TUBGCP2 (Gamma-tubulin complex component), Sus scrofa [A0A480VJI0]

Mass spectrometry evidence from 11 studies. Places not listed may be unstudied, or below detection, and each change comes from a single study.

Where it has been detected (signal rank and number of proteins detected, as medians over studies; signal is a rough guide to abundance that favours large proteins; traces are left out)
  pancreatic ductal organoids	rank 2700 of 8300 (1 study)
  artery	rank 1400 of 2100 (1 study)
  granulosa cells	rank 1900 of 3700 (2 studies, 1700 to 2100)
  anterior pituitary cells	rank 3200 of 6400 (1 study)
  left atrium	rank 2900 of 5200 (1 study)
  pancreas	rank 3300 of 6500 (2 studies, 3200 to 3400)
  right ventricle	rank 3100 of 5000 (1 study)
  right atrium	rank 3200 of 5200 (1 study)
  left ventricle	rank 3300 of 5000 (1 study)
  longissimus dorsi muscle	rank 3400 of 5100 (1 study)
  lung	rank 3800 of 6100 (1 study)
  liver	rank 3800 of 5600 (1 study)